# Bos taurus Complement C5a anaphylatoxin (C5)

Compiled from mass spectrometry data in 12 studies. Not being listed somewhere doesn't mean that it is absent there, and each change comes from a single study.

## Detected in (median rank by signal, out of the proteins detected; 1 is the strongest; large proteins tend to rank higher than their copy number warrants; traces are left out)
- blood plasma | #52 of 220 (2 studies, 36 to 67)
- blood serum | #79 of 400 (1 study)
- testis | #690 of 4400 (1 study)
- cottage cheese (microbial community with Bos taurus) | #380 of 700 (1 study)
- vitreous humor | #690 of 1200 (1 study)
- embryo | #960 of 1700 (1 study)
- submandibular gland | #1300 of 3100 (1 study)
- corpus luteum | #1000 of 1700 (1 study)
- anterior pituitary | #2000 of 3800 (1 study)

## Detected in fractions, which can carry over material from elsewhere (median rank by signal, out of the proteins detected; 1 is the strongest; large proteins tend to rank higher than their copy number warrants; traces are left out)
- blood serum, filter-retained particles | #180 of 1100 (1 study)
- ovarian medulla, decellularized extracellular matrix | #610 of 2200 (1 study)

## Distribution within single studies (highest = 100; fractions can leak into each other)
- ovarian medulla decellularized extracellular matrix 100, ovarian cortex decellularized extracellular matrix 60, endometrium decellularized extracellular matrix 57, oviduct decellularized extracellular matrix 39

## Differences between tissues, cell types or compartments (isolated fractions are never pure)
- ovarian cortex vs ovarian medulla — Bos taurus decellularized extracellular matrix — 1.6× lower (n=10)